PLEOSDRAFT_31133 (M20_dimer domain-containing protein), Pleurotus ostreatus [A0A067NIH1]

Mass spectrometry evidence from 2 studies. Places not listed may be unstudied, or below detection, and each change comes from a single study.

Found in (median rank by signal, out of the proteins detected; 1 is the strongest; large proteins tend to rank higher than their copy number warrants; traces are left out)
- cultured cells [#1100 of 3500 (2 studies, 930 to 1200)]

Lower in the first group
- xylose only vs glucose only as carbon source, in Pleurotus ostreatus mycelium grown in submerged culture: 2.4x (n=2)
- 30% glucose/70% xylose vs glucose only as carbon source, in Pleurotus ostreatus mycelium grown in submerged culture: 1.6x (n=2)